**CREBBP Histone acetyltransferase in Gallus gallus**

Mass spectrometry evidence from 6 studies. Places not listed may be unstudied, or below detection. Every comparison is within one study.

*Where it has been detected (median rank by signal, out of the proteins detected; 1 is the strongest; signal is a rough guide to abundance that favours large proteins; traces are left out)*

* bursa of Fabricius (Gallus gallus with Reticuloendotheliosis virus) | #1300 of 5600 (1 study)
* chondrogenic micromass culture | #2700 of 5900 (1 study)
* DT40 cells | #2800 of 6100 (1 study)
* liver | #3000 of 5300 (1 study)
* midbrain | #3600 of 5800 (1 study)
* brain | #4300 of 6300 (1 study)

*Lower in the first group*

* day 15 vs day 1 of chondrogenic culture [chondrogenic micromass cultures from chicken embryonic limb bud chondroprogenitor cells]: 2.9-fold (n=3)